Oryza sativa Os04g0103300 (Os04g0103300 protein)

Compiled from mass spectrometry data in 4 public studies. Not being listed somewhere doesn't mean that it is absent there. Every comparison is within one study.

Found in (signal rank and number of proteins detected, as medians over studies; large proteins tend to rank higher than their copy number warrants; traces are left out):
• leaf	rank 3100 of 7700 (2 studies, 1700 to 4500)
• shoot	rank 2900 of 4300 (1 study)
• seedling	rank 2800 of 4200 (1 study)
• shoot (Oryza sativa with Rhizoctonia solani)	rank 2900 of 4300 (1 study)